GXIVsPLA2 GXIVsPLA2, isoform A, Drosophila melanogaster [Q9VUV6]

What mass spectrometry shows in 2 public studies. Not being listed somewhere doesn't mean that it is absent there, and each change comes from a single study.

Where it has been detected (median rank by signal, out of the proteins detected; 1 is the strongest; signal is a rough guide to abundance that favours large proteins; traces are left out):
- prepupa | rank 4500 of 6900 (1 study)

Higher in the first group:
- salm knockdown vs wild type, in indirect flight muscles of adult Drosophila melanogaster: 2.2x (n=2)

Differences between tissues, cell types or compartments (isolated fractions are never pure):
- jump muscle vs flight muscle, in Drosophila melanogaster: 2.7x higher (n=2)